Title: Tmed9 protein (tmed9), Danio rerio

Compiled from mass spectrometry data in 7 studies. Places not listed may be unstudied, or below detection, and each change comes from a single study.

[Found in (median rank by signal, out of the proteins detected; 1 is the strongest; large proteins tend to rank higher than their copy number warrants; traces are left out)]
• PAC2 cells [no. 500 of 6400 (1 study)]
• liver [no. 1100 of 5200 (1 study)]
• endothelial cells [no. 770 of 2000 (1 study)]
• atrium [no. 1500 of 5300 (1 study)]
• ventricle [no. 1600 of 5000 (1 study)]
• larva [no. 860 of 1300 (1 study)]
• larval trunk [no. 1800 of 5700 (1 study)]
• sperm [no. 2000 of 4700 (1 study)]